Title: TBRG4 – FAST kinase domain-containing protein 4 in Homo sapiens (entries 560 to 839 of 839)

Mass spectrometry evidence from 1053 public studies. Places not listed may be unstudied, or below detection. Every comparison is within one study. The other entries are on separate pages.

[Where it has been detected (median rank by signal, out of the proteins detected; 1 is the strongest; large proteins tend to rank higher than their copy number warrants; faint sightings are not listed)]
• kidney organoids; #2500 of 4200 (1 study)
• PeTa cells; #2400 of 3700 (1 study)
• cerebral cortex; #3000 of 5600 (1 study)
• HGEK-16 gingival keratinocytes (Homo sapiens with Aggregatibacter aphrophilus); #2300 of 3300 (1 study)
• HMEC-1 cells; #2300 of 3300 (1 study)
• neural stem cells; #3700 of 8400 (2 studies, 3300 to 4100)
• SiHa cells (Homo sapiens with Human papillomavirus type 16); #2500 of 3900 (1 study)
• SKOV3-IP1 cells; #3200 of 6300 (1 study)
• JJN-3 cells; #3700 of 8400 (1 study)
• HFFF2 cells; #3300 of 6700 (1 study)
• pancreatic stroma; #3000 of 5300 (1 study)
• pelvis bone marrow; #3000 of 5500 (1 study)
• low-grade serous ovarian carcinoma cell lines; #3000 of 5500 (1 study)
• exocrine pancreas parenchyma; #3100 of 5900 (1 study)
• pluripotent stem cell-derived neurons; #2600 of 4100 (1 study)
• HFFF-TERT fibroblasts (Homo sapiens with human cytomegalovirus); #3500 of 7300 (1 study)
• liver endothelial cells; #3800 of 8400 (1 study)
• cerebellum; #2500 of 3700 (1 study)
• platelets; #2500 of 3600 (2 studies, 2200 to 2800)
• lung tumor; #3400 of 6600 (3 studies, 2200 to 4800)
• HFFF-TERT fibroblasts; #3500 of 6900 (2 studies, 2800 to 4100)
• midbrain organoids; #3300 of 6300 (1 study)
• anterior lens capsule; #3100 of 5500 (1 study)
• BJ-5ta cells; #3400 of 6400 (1 study)
• HFFF-TERT fibroblasts (Homo sapiens with Vaccinia virus); #3500 of 6900 (2 studies, 2900 to 4100)
• QBI-293 cells; #3500 of 7000 (1 study)
• mesangial cells; #3500 of 6800 (1 study)
• nasal mucosa; #2700 of 4000 (1 study)
• brain; #3300 of 5700 (2 studies, 3200 to 3400)
• medulloblastoma; #3800 of 7700 (2 studies, 3300 to 4300)
• lentoid bodies; #4000 of 8700 (1 study)
• thyroid gland; #2700 of 4000 (1 study)
• sperm; #3100 of 5000 (1 study)
• synovial membrane; #3600 of 7000 (1 study)
• white matter; #3600 of 6900 (1 study)
• bone marrow mesenchymal stromal cells; #3000 of 4800 (2 studies, 2600 to 3500)
• iPSC-derived retinal pigment epithelium; #3900 of 7600 (1 study)
• breast; #3600 of 6600 (2 studies, 2600 to 4700)
• pelvis; #3300 of 5400 (1 study)
• cardiac endothelial cells; #4200 of 8400 (1 study)
• mesenchymal stem cells; #3800 of 6900 (2 studies, 2800 to 4800)
• iPSC-derived macrophages; #3300 of 5300 (3 studies, 2400 to 3400)
• pancreas; #3700 of 6400 (2 studies, 3300 to 4100)
• BT40 cells; #3200 of 4600 (1 study)
• brain microvascular endothelial cells; #3400 of 5300 (3 studies, 3100 to 3900)
• endothelial colony forming cells; #4300 of 8300 (1 study)
• KMS-34 cells; #3200 of 4700 (1 study)
• exocrine pancreas; #3600 of 5800 (2 studies, 3000 to 4200)
• retinal pigment epithelium; #4000 of 7100 (1 study)
• naive T cells; #3500 of 5400 (1 study)
• medulloblastoma tumor; #4400 of 8300 (1 study)
• dermal fibroblasts; #3700 of 5900 (5 studies, 2100 to 4700)
• skin; #3400 of 5000 (2 studies, 3200 to 3700)
• telencephalic organoids; #3800 of 5900 (1 study)
• double-positive cells; #3800 of 5800 (1 study)
• iPSC-derived midbrain dopaminergic neurons; #4100 of 6800 (2 studies, 3700 to 4600)
• memory T cells; #3700 of 5500 (1 study)
• neurons; #3800 of 5800 (1 study)
• synovial fibroblasts; #4000 of 6000 (1 study)
• choroid plexus organoids; #4200 of 6300 (1 study)
• fibroblasts (Homo sapiens with Murine respirovirus); #4600 of 7300 (1 study)
• articular chondrocytes; #4800 of 7200 (1 study)

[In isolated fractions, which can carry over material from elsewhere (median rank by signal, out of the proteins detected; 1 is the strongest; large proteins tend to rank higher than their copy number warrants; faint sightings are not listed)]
• SH-SY5Y cells, mitochondria; #140 of 3000 (1 study)
• K562 cells, mitochondria; #170 of 3100 (1 study)
• HEK293 cells, mitochondria; #200 of 3100 (6 studies, 67 to 740)
• SHEP21N cells, membranes; #220 of 3200 (1 study)
• PC-3 cells, membranes; #270 of 4600 (1 study)
• K562 cells, mitochondria soluble fraction; #250 of 2200 (1 study)
• HAP1 cells, mitochondria; #290 of 2700 (1 study)
• U2OS cells, mitochondria; #280 of 2100 (1 study)
• HEK293T cells, mitochondria; #330 of 2800 (3 studies, 290 to 460)
• K562 cells, NP-40-soluble fraction; #530 of 5400 (1 study)
• U2OS cells, mitochondrial membranes; #510 of 3600 (1 study)
• HCT116 cells, nucleus; #550 of 4100 (2 studies, 360 to 730)
• U2OS cells, mitochondria-enriched membranes; #540 of 3900 (1 study)
• induced pluripotent stem cells, mitochondria-enriched membranes; #530 of 3300 (1 study)
• HCT116 cells, mitochondria; #410 of 1900 (2 studies, 220 to 600)
• HEK293F cells, sucrose cushion pellet; #460 of 2000 (1 study)
• IMR-90 cells, insoluble fraction; #870 of 7300 (1 study)
• C-33 A cells, cytoplasm; #490 of 2300 (1 study)
• HD-MB03 cells, nucleus; #490 of 2200 (1 study)
• MOLM-13 cells, mitochondria; #490 of 2100 (1 study)
• T47D cells, mitochondria; #490 of 2100 (1 study)
• KU812 cells, RNA-binding proteome; #410 of 1400 (1 study)
• glioblastoma cells, mitochondria-associated membranes; #990 of 7500 (1 study)
• umbilical vein endothelial cells, mitochondria; #630 of 2900 (1 study)
• MDA-MB-231 cells, mitochondria; #600 of 2100 (1 study)
• MIA PaCa-2 cells, membranes; #640 of 2300 (1 study)
• HEK293 cells, polysome fractions 9-10; #730 of 2900 (1 study)
• K562 cells, lysosomal insoluble fraction; #810 of 3600 (1 study)
• SK-BR-3 cells, membranes; #710 of 2500 (1 study)
• Huh7 cells, cytoplasm; #1100 of 5700 (1 study)
• H1299 cells, nuclear inclusions; #870 of 3300 (1 study)
• pancreatic cancer cell lines, nucleus; #810 of 2800 (1 study)
• HEK293 cells, soluble fraction; #1000 of 4300 (1 study)
• NCCIT cells, membranes; #930 of 3400 (1 study)
• iPSC-derived cortical neurons, insoluble fraction; #930 of 3200 (1 study)
• SK-N-AS cells, plasma membrane; #1100 of 4400 (1 study)
• RPMI 8226 cells, cell surface; #960 of 3400 (1 study)
• HCT116 cells, cytoplasm; #960 of 3200 (1 study)
• HEK293F cells, microsomes; #1000 of 3500 (1 study)
• K562 cells, lysosomes; #1100 of 3700 (1 study)
• MDA-MB-231 cells, membranes; #1300 of 4300 (1 study)
• LAPC-4 cells, extracellular vesicles; #1600 of 5600 (1 study)
• fibroblasts, organelles; #1900 of 6700 (1 study)

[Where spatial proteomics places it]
• mitochondrion; U2OS cells, NCI-H1975 cells, NCI-H2009 cells, Flp-In 293 cells, MRC-5 cells, fibroblasts, HFFF2 cells, liver, HEK293 cells, SGBS adipocytes, THP-1 cells, iPSC-CMs, CFBE41o- cells, A549 cells

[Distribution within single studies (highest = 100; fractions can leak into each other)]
• biliary tract cancer cell lines 100, upper aerodigestive tract cancer cell lines 45, autonomic ganglia cancer cell lines 40, skin cancer cell lines 38, down to haematopoietic and lymphoid cancer cell lines 21
• SK-BR-3 cells 100, HCC70 cells 86, BT-549 cells 76, HCC1187 cells 74, down to LCC2 cells 55
• HCC2157 cells 100, MDA-MB-468 cells 77, SUM185PE cells 74, BT-549 cells 71, down to HCC1937 cells 54
• hepatocytes 100, liver sinusoidal endothelial cells 36, hepatic stellate cells 30, Kupffer cells 10
• induced pluripotent stem cells 100, embryoid bodies 61, foreskin fibroblasts 38
• embryonic stem cells 100, foreskin fibroblasts 51, embryoid bodies 51
• Caki-2 cells 100, ACHN cells 77, A-498 cells 71, Caki-1 cells 46, down to ECRF24 cells 15
• HL-60 cells 100, SET-2 cells 93, SKM-1 cells 71, PLB-985 cells 71, down to RS4;11 cells 25
• TANOUE cells 100, ALL-PO cells 81, 697 cells 75, PEER cells 71, down to COG-LL-402h cells 34
• KYSE-270 cells 100, SU.86.86 cells 60, TT cells 28, COR-L24 cells 11
• 2102Ep cells 100, embryonic stem cells 41, foreskin fibroblasts 15
• MKN cells 100, NUGC cells 85, HFE cells 26
• CAL-33 cells 100, SK-N-AS cells 70, Jurkat cells 49, HEK293T cells 40
• HCT116 cells 100, U2OS cells 90, HEK293T cells 70, RPE1 cells 46
• Hep3B cells 100, PLC/PRF/5 cells 90, PH5CH hepatocytes 86, HepG2 cells 84, down to Huh7 cells 33
• SK-MEL-2 cells 100, K562 cells 73, NCI-H2030 cells 64, NCI-H1975 cells 57, down to LPS141 cells 31
• AsPC-1 cells 100, MIA PaCa-2 cells 73, PANC-1 cells 55, Panc 10.05 cells 48, down to SW1990 cells 35
• Hep3B cells 100, PLC/PRF/5 cells 89, PH5CH cells 86, PH5CH-LTm cells 85, down to Huh7 cells 33
• GIN31 cells 100, GIN8 cells 61, GIN28 cells 42, astrocytes 40
• GIN31 cells membranes 100, GIN8 cells membranes 70, astrocytes membranes 57, GIN28 cells membranes 49
• IGROV1 cells 100, ES-2 cells 94, A2780 cells 77, CaOV3 cells 73, down to SK-OV-3 cells 35
• fractions of neural stem cells: cytosol 100, whole 86, nucleus 34
• fractions of HEK293T cells: whole 100, microsomes 26, REEP5-positive ER membrane vesicles 17
• fractions of HEK293T cells: whole 100, SEC61b-positive ER membrane vesicles 65, microsomes 38
• fractions of MDA-MB-231 cells: motile vesicles 100, blebbisomes 52, large extracellular vesicles 21, small extracellular vesicles 4

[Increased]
• EBV infection (2 days) vs uninfected, in primary B cells isolated from human peripheral blood and cultured: 1.4-fold (n=3)
• EBV infection (4 days) vs uninfected, in primary B cells isolated from human peripheral blood and cultured: 2.1-fold (n=3)
• EBV infection (7 days) vs uninfected, in primary B cells isolated from human peripheral blood and cultured: 1.7-fold (n=3)
• EBV infection (14 days) vs uninfected, in primary B cells isolated from human peripheral blood and cultured: 1.5-fold (n=3)
• EBV infection (28 days) vs uninfected, in primary B cells isolated from human peripheral blood and cultured: 1.4-fold (n=3)
• BT-549 triple-negative breast cancer cells vs non-tumorigenic MCF-10A cells, in human BT-549 breast cancer cells vs human MCF-10A breast epithelial cells: 1.9-fold (n=9)
• 96 h after BCR stimulation vs before stimulation, in primary chronic lymphocytic leukemia B cells from peripheral blood of patients, cultured ex vivo: 1.9-fold (n=6)
• colorectal cancer tumor vs adjacent normal tissue, in colon tissue from colorectal cancer patients: 1.6-fold (n=45)
• STM METTL3 inhibitor vs DMSO, in cultured human cells: 1.4-fold (n=4)
• rosiglitazone vs solvent control, in adipocytes differentiated in culture from stromal vascular fraction cells of human subcutaneous adipose tissue: 2.1-fold (n=7)
• HCMV infection (72 h) vs mock, in wild-type cells, in human HFF-1 foreskin fibroblasts: 1.5-fold (n=4)
• Torin2 (24 h) vs DMSO, in human HMC3 microglial cells: 1.7-fold (n=3)
• PHLDA1 silencing vs control shRNA, in human IMR-32 neuroblastoma cells stably transduced with shRNA lentivirus: 1.9-fold (n=5)
• iPSC 201B7 vs parental dermal fibroblasts, in human induced pluripotent stem cells 201B7 vs human dermal fibroblasts HDF1388 in culture: 2.8-fold (n=3)
• day 60 vs day 5 of maturation, cTnC D65A mutant, in human iPSC-derived cardiomyocytes: 2.6-fold (n=3)
• imatinib-resistant ImR vs parental K562, both drug-free, in human K562 chronic myeloid leukemia cells and their imatinib-resistant derivative ImR: 2.1-fold (n=4)
• DNMT3L knockout vs wild type, in chromatin-enriched fraction of human H9 naive pluripotent stem cells: 2-fold (n=3)
• 48 h after enzymatic dissociation vs undissociated monolayer, in human induced pluripotent stem cell-derived retinal pigment epithelium monolayers: 1.4-fold (n=3)
• chronic vs acute stimulation at day 6, in in vitro stimulated primary human T cells: 1.7-fold (n=3)
• chronic vs acute stimulation at day 8, in in vitro stimulated primary human T cells: 2.4-fold (n=3)
• TBXT-inhibiting DARPin D4 vs control DARPin E3_5, both with non-targeting sgRNA, in human UM-Chor1 chordoma cells expressing Cas9: 1.6-fold (n=3)

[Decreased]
• PeS-9 (4 µM, 48 h) vs DMSO vehicle, in human 22Rv1 prostate cancer cells: 1.6-fold (n=3)
• dBET6-resistant vs parental, in human A1847 ovarian cancer cells: 3.6-fold (n=4)
• thalidomide-degrader-resistant vs parental, in human A1847 ovarian cancer cells: 1.9-fold (n=4)
• RS-35d (20 µM, 24 h) vs DMSO vehicle, in human BxPC-3 pancreatic ductal adenocarcinoma cells: 1.9-fold (n=3)
• SARS-CoV-2 infection (24 h) vs mock, in human Calu-3 cells: 1.4-fold (n=3)
• IMT1 (96 h) vs untreated, in cultured human cancer cells: 1.5-fold (n=5)
• TWS119 (7 µmol/L) vs DMSO, in chronically stimulated human primary CD8+ T cells expanded in culture: 1.9-fold (n=3)
• day 25 vs day 0 of differentiation, in human cerebral organoids derived from stem cells: 1.5-fold (n=4)
• day 43 vs day 0 of differentiation, in human cerebral organoids derived from stem cells: 1.9-fold (n=4)
• day 70 vs day 0 of differentiation, in human cerebral organoids derived from stem cells: 2.3-fold (n=4)
• day 120 vs day 0 of differentiation, in human cerebral organoids derived from stem cells: 2.4-fold (n=4)
• cortical organoids (IDMA medium) vs undifferentiated iPSCs, in 10-week cortical organoids differentiated from human induced pluripotent stem cells vs human induced pluripotent stem cells (UCLiOO017-A-1 line): 1.8-fold (n=3)
• FBL knockdown vs scrambled control, 96 h, in cultured human cells: 1.3-fold (n=3)
• 14 days of differentiation (PBS) vs undifferentiated, in human neural stem cells differentiated in culture for 14 days vs human neural stem cells in culture: 2.1-fold (n=3)
• 40 µM berberine vs DMSO control, in human DLD-1 colon cancer cells: 2.1-fold (n=3, technical repeats)
• GC7 vs untreated, in human DU145 prostate cancer cells: 5.3-fold (n=3)
• embryoid bodies vs iPSCs, in embryoid bodies differentiated from human hi12 iPSCs vs human hi12 induced pluripotent stem cells: 1.7-fold (n=3)
• embryoid body differentiation vs undifferentiated stem cells, in embryoid bodies differentiated from human H9 embryonic stem cells vs human H9 embryonic stem cells: 2-fold (n=3)
• embryoid body differentiation vs undifferentiated stem cells, in embryoid bodies differentiated from human HS980 embryonic stem cells vs human HS980 embryonic stem cells: 1.6-fold (n=3)
• YRDC knockdown vs control knockdown, both in high threonine medium, in human GSC456 glioblastoma stem cells: 1.3-fold (n=4)
• 20 µM berberine vs DMSO control, in human HCT116 colon cancer cells: 3.8-fold (n=3, technical repeats)
• 40 µM berberine vs DMSO control, in human HCT116 colon cancer cells: 2.3-fold (n=3, technical repeats)
• CSC-enriched spheroids in serum-free 3D culture vs adherent parental cells in serum-containing medium, in human HCT116 colorectal cancer cells: 2.1-fold (n=3)
• MRPS31 knockout vs wild type, in human HEK293 cells: 2.5-fold (n=4)
• COX6B1 knockout vs wild type, in human HEK293 cells: 1.6-fold (n=3)
• ATP5F1B knockout vs wild type, in human HEK293 cells: 1.7-fold (n=3)
• chronic heat stress 39 °C for 1 day vs 37 °C, Hsp90α knockout, in human HEK293T cells: 1.8-fold (n=3)
• chronic heat stress 39 °C for 4 days vs 37 °C, Hsp90α knockout, in human HEK293T cells: 1.8-fold (n=3)
• chronic heat stress 39 °C for 1 day vs 37 °C, Hsp90β knockout, in human HEK293T cells: 1.6-fold (n=3)
• chronic heat stress 39 °C for 4 days vs 37 °C, Hsp90β knockout, in human HEK293T cells: 1.7-fold (n=3)
• day 20 of HC3X differentiation vs day 0 undifferentiated, in human induced pluripotent stem cells undergoing hepatogenic differentiation: 3-fold (n=4)
• HNF4A DNA-binding domain deletion vs wild type, at day 16, in immature hepatocytes (day 16 of differentiation) derived from human embryonic stem cells: 2.1-fold (n=4)
• MVA infection with cytosine arabinoside (18 h) vs mock-infected, in human HFFF-TERT telomerase-immortalised foreskin fibroblasts: 1.5-fold (n=2)
• 25 µM mitragynine (24 h) vs DMSO vehicle, in human HT-29 colorectal adenocarcinoma cells: 2.5-fold (n=5)
• 50 µM mitragynine (24 h) vs DMSO vehicle, in human HT-29 colorectal adenocarcinoma cells: 2.7-fold (n=5)
• day 7 vs day 0 of differentiation, in human imBMEP-A immortalized bone marrow erythroid progenitor cells: 6.5-fold (n=8)
• induced hepatocytes vs iPSCs, both control, in induced hepatocytes differentiated from human iPSCs in culture vs human induced pluripotent stem cells: 3.2-fold (n=5)
• Ngn2-induced neurons (18 days) vs hiPSCs, in human hiPSC-derived Ngn2-induced neurons vs human hiPSCs: 1.5-fold (n=2)
• day 2 vs day 0 of neuronal differentiation, in H9 human embryonic stem cells differentiating into induced neurons by NGN2 induction: 1.3-fold (n=2)
• day 4 vs day 0 of neuronal differentiation, in H9 human embryonic stem cells differentiating into induced neurons by NGN2 induction: 1.7-fold (n=2)
• day 6 vs day 0 of neuronal differentiation, in H9 human embryonic stem cells differentiating into induced neurons by NGN2 induction: 2.4-fold (n=2)
• day 8 vs day 0 of neuronal differentiation, in H9 human embryonic stem cells differentiating into induced neurons by NGN2 induction: 2.6-fold (n=2); this study has 2 more such comparisons
• 9 days of differentiation vs undifferentiated iPSCs, in human iPSC-derived NGN2-induced glial-free excitatory neurons (igNeurons) differentiated from iPSCs: 3.2-fold (n=3)
• day 40 neurons vs undifferentiated iPSCs, in human iPSC-derived NGN2-induced glial-free excitatory neurons (igNeurons) differentiated from iPSCs: 2.6-fold (n=3)
• day 7 of neuronal induction vs undifferentiated iPSCs, in human iPSC-derived cells carrying doxycycline-inducible NGN2, cultured feeder-free: 1.6-fold (n=3)
• day 14 of neuronal induction vs undifferentiated iPSCs, in human iPSC-derived cells carrying doxycycline-inducible NGN2, cultured feeder-free: 1.6-fold (n=3)
• iPSC-derived endothelial cells (day 21) vs undifferentiated iPSCs, in human iPSC-derived endothelial cells vs human induced pluripotent stem cells: 2.1-fold (n=3)
• day 7 of neuronal differentiation vs undifferentiated iPSCs, in human KOLF2.1J iPSCs differentiated into neurons in culture: 2.3-fold (n=5)
• day 10 of neuronal differentiation vs undifferentiated iPSCs, in human KOLF2.1J iPSCs differentiated into neurons in culture: 2.3-fold (n=5)
• day 14 of neuronal differentiation vs undifferentiated iPSCs, in human KOLF2.1J iPSCs differentiated into neurons in culture: 2.6-fold (n=5)
• day 21 of neuronal differentiation vs undifferentiated iPSCs, in human KOLF2.1J iPSCs differentiated into neurons in culture: 2.6-fold (n=5)
• day 28 of neuronal differentiation vs undifferentiated iPSCs, in human KOLF2.1J iPSCs differentiated into neurons in culture: 3.5-fold (n=5)
• day 4 of differentiation vs day 0 iPSCs, in human Ff-I01 iPSCs differentiated into hepatocyte-like cells in 2D culture: 1.7-fold (n=2)
• day 7 of differentiation vs day 0 iPSCs, in human Ff-I01 iPSCs differentiated into hepatocyte-like cells in 2D culture: 1.7-fold (n=3)
• day 9 of differentiation vs day 0 iPSCs, in human Ff-I01 iPSCs differentiated into hepatocyte-like cells in 2D culture: 1.8-fold (n=3)
• day 11 of differentiation vs day 0 iPSCs, in human Ff-I01 iPSCs differentiated into hepatocyte-like cells in 2D culture: 1.9-fold (n=3); this study has 3 more such comparisons
• chronic BRAF-inhibitor resistant vs parental, both DMSO-treated, in human K029A melanoma cells: 1.5-fold (n=3)
• heat shock (0 h recovery) vs mock shock, in NP-40-soluble proteins of human K562 cells: 1.4-fold (n=3)
• heat shock (2 h recovery) vs mock shock, in NP-40-soluble proteins of human K562 cells: 1.5-fold (n=3)
• heat shock (3 h recovery) vs mock shock, in NP-40-soluble proteins of human K562 cells: 1.6-fold (n=3)
• MYLIP knockdown vs non-targeting control, in lysosomes isolated by Lyso-IP from human K562 CRISPRi cells (total lysosomal extract): 1.4-fold (n=3)
• ATP6V1E1 knockdown vs non-targeting control, in lysosomes isolated by Lyso-IP from human K562 CRISPRi cells (total lysosomal extract): 1.3-fold (n=3)
• differentiation day 1 (24 h) vs proliferating myoblasts (day -1), in immortalized human KM155C25 skeletal muscle satellite cells: 1.3-fold (n=3)
• day 15 of differentiation vs day 0, wild type, in human LUHMES cells differentiated towards neurons in culture: 2.4-fold (n=3)
• CL1-5 cell line vs CL1-0 cell line, in membrane proteins from human lung adenocarcinoma cell lines: 1.8-fold (n=3)
• TGF-β1 (10 days) vs untreated, in human MCF10A cells: 1.6-fold (n=2)
• palbociclib (7 days) vs DMSO, in serum-containing medium, in human MDA-MB-231 breast cancer cells: 1.4-fold (n=2)
• TR-57 (150 nM, 48 h) vs DMSO vehicle, in human MDA-MB-231 triple-negative breast cancer cells: 1.8-fold (n=11)
• TA shRNA knockdown vs wild type (10 days), in human MKL-1 Merkel cell carcinoma cells: 2-fold (n=3)
• PMA (96 h) vs untreated, in human MO3.13 oligodendroglial cell line: 1.5-fold (n=3)
• wild-type COX4I1 cDNA vs empty vector, in mitochondria isolated from COX4I1-knockout human MOLM-13 leukemia cells: 1.5-fold (n=3)
• day 10 vs day 1 of differentiation, without IGF1, in primary human myotubes differentiated in culture from skeletal muscle myoblasts in serum-free medium: 1.9-fold (n=4)
• neural progenitor cells vs pluripotent stem cells, in neural progenitor cells differentiated from human induced pluripotent stem cells vs human induced pluripotent stem cells: 2.3-fold (n=6)
• day 21 neural stem cells vs day 0 iPSCs, in 3D neural stem cell spheroids derived from human SBAD2 iPSCs by neural induction vs human SBAD2 induced pluripotent stem cells: quantified only in hiPSC D0 (n=5)
• 5 uM brequinar (7 days) vs DMSO, in human PaTu-8902 pancreatic cancer cells: 1.7-fold (n=3)
• day 3 vs day 0 of neuronal induction, 2D culture, in human ReNcell neural stem cells differentiated into neurons: 1.9-fold (n=2)
• day 8 vs day 0 of neuronal induction, 2D culture, in human ReNcell neural stem cells differentiated into neurons: 2.4-fold (n=2)
• day 18 vs day 0 of neuronal induction, 2D culture, in human ReNcell neural stem cells differentiated into neurons: 1.8-fold (n=2)
• day 3 vs day 0 of neuronal induction, 3D culture, in human ReNcell neural stem cells differentiated into neurons: 1.5-fold (n=2); this study has 2 more such comparisons
• 10 µM TBBPA vs DMSO (8 days), in in vitro differentiated human SGBS adipocytes: 2-fold (n=4)
• differentiated vs undifferentiated, wild type, in human SH-SY5Y neuroblastoma cells: 1.6-fold (n=3)
• 4 days vs 0 min of differentiation, in human pluripotent stem cells differentiating into cerebral organoids: 1.3-fold (n=4)
• 8 days vs 0 min of differentiation, in human pluripotent stem cells differentiating into cerebral organoids: 1.6-fold (n=4)
• DON vs untreated, in human U1 promonocytic cells latently infected with HIV-1: 1.7-fold (n=3)
• DON plus prostratin vs untreated, in human U1 promonocytic cells latently infected with HIV-1: 1.7-fold (n=3)
• DON vs untreated, in human U937 promonocytic cells: 1.3-fold (n=3)
• DON plus prostratin vs untreated, in human U937 promonocytic cells: 1.4-fold (n=3)
• TA shRNA knockdown vs wild type (10 days), in human WaGa Merkel cell carcinoma cells: 2.8-fold (n=3)

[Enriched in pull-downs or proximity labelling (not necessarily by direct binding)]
• FLAG-SPSB1 pull-down vs empty vector pull-down, in anti-FLAG pull-downs from human 293FT cells: 2.1-fold (n=4)
• x-alk-IAA probe with UV vs DMSO vehicle, in neutravidin pull-downs of clicked probe-labeled proteins from human epithelial cancer cells: 2.5-fold (n=4)
• x-alk-IAA probe with UV vs without UV, in neutravidin pull-downs of clicked probe-labeled proteins from human epithelial cancer cells: 2.6-fold (n=4)
• BirA*-ARGLU1 pull-down vs BirA* alone, both vehicle-treated, in BioID streptavidin pull-downs of BirA*-ARGLU1 from human Flp-In T-REx 293 cells vs streptavidin pull-downs of BirA* control from human Flp-In T-REx 293 cells: quantified only in ARGLU1 vehicle (n=2)
• HA lysosome IP vs FLAG control IP, both DMSO-treated, in lysosome immunoprecipitates (LysoIP, HA-tagged) from patient-derived glioblastoma stem-like cells vs FLAG-tag control immunoprecipitates from patient-derived glioblastoma stem-like cells: 3.8-fold (n=4)
• UV crosslinked vs non-crosslinked, in poly(A) RNA-bound proteins from mitochondria isolated from 4-thiouridine-labelled human HEK293e cells: 11-fold (n=6)
• GTPBP8 S124A-BirA* vs mitochondrial targeting sequence-BirA* control, in streptavidin pull-downs of biotinylated proteins from mitochondria of human HEK293 Flp-In T-REx cells expressing BirA* fusions: 2.9-fold (n=3)
• anti-FLAG pull-down of 3xFLAG-RIPK2 vs IgG control pull-down, in immunoprecipitates from RIPK2-knockout human HEK293T cells transfected with RIPK2 constructs: 3.6-fold (n=4)
• TurboID::SQSTM1 pull-down vs TurboID alone, in streptavidin pull-downs of biotinylated proteins from human HEK-293T cells transduced with lentiviral constructs: 2.5-fold (n=4)
• SunTag-tagged PFN1 C71G vs untagged PFN1 C71G, in streptavidin pull-downs from methanol-fixed human HEK293T cells expressing profilin 1 variants, labelled in trans with antibody-APEX2: 3.1-fold (n=3)
• GFP-TSPN6 pull-down vs GFP alone, in anti-GFP pull-downs from human MCF-7 cells overexpressing GFP-tagged proteins vs anti-GFP pull-downs from human MCF-7 cells overexpressing GFP: quantified only in GFP-TSPN6 (n=4)
• Flag-UBL3 pull-down vs Flag empty vector, in anti-FLAG pull-downs from human MDA-MB-231 cells: 14-fold (n=3)
• Flag-UBL3 pull-down vs Flag-UBL3 C113/114A mutant pull-down, in anti-FLAG pull-downs from human MDA-MB-231 cells: 9.5-fold (n=3)
• UV crosslinked vs non-crosslinked, in RNA-binding protein eRIC pull-downs from cultured patient-derived human osteosarcoma cells: 2.3-fold (n=8)
• YFP-PML pull-down vs wild-type control pull-down, both treated with 1 uM arsenic for 2 h, in anti-GFP nanobody pull-downs from nuclear extracts of human U2OS cells: 2.5-fold (n=4)

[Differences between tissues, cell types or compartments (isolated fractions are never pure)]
• embryonal carcinoma cells vs foreskin fibroblasts, in Homo sapiens: 6.1-fold higher (n=3)
• cancer-associated fibroblasts vs cancer cell lines, in Homo sapiens: 2.2-fold lower (n=3)
• membrane/organelle fraction vs cytosol, resting cells, in Homo sapiens CD4+ T cells: 3.9-fold higher (n=3)
• nucleus vs cytoplasm in mock-infected cells, in Homo sapiens cultured cells: 4.5-fold lower (n=4)
• embryonic stem cells vs foreskin fibroblasts, in Homo sapiens: 2.6-fold higher (n=3)
• fibroblasts vs iPSCs, in Homo sapiens: 2.6-fold lower (n=3)
• foreskin fibroblasts vs H9 embryonic stem cells, in Homo sapiens: 2-fold lower (n=3)
• foreskin fibroblasts vs HS980 embryonic stem cells, in Homo sapiens: 1.7-fold lower (n=3)
• nuclear fraction vs cytoplasmic fraction, in Homo sapiens HEK293F cells: 3.1-fold lower (n=4)
• microsomes vs cell lysate, in human HEK293T cells expressing cleavable epitope-tagged REEP5: 4-fold lower (n=3)
• microsomes vs cell lysate, in human HEK293T cells expressing cleavable epitope-tagged SEC61b: 2.7-fold lower (n=3)
• HLE cells vs PH5CH hepatocytes, in Homo sapiens: 2.1-fold lower (n=3)
• HUVECs vs iPSCs, in Homo sapiens: 2.9-fold lower (n=3)
• 30,000 g pellet vs 10,000 g pellet, in extracellular vesicles from conditioned medium of human Jurkat cells: 3.7-fold lower (n=3)
• 100,000 g pellet vs 10,000 g pellet, in extracellular vesicles from conditioned medium of human Jurkat cells: 4.5-fold lower (n=3)
• KURAMOCHI vs CAOV3 cells, in Homo sapiens: 1.6-fold lower (n=6)
• MoVes vs small EVs, in extracellular vesicles from human MDA-MB-231 breast cancer cells: 26-fold higher (n=3)
• nucleus vs whole cell input, in human neural stem cells: 2.4-fold lower (n=4)
• nucleus vs cytosol, in human neural stem cells: 2.9-fold lower (n=4)
• ductal organoids vs exocrine tissue, in Homo sapiens: 2.8-fold higher (n=2)
• SCC-25 cells vs HSC-6 cells, in Homo sapiens: 2-fold higher (n=3)

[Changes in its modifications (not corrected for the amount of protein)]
• S553 phosphorylation (Q969Z0): 10% serum (10 min) vs untreated, in human cardiac myocytes (HCM) in culture: 32-fold lower (n=4)
• S553 phosphorylation (Q969Z0): 10% serum (10 min) vs untreated, in human ML-1 cells: 5.1-fold lower (n=4)
• T65 phosphorylation (Q969Z0): DYRK1A(WT)-SFB overexpression vs parental, in human RPE-1 retinal pigment epithelial cells: 1.9-fold higher (n=4)
• T65 phosphorylation (Q969Z0): kinase-dead DYRK1A(K188R)-SFB vs wild-type DYRK1A-SFB overexpression, in human RPE-1 retinal pigment epithelial cells: 2.2-fold lower (n=4)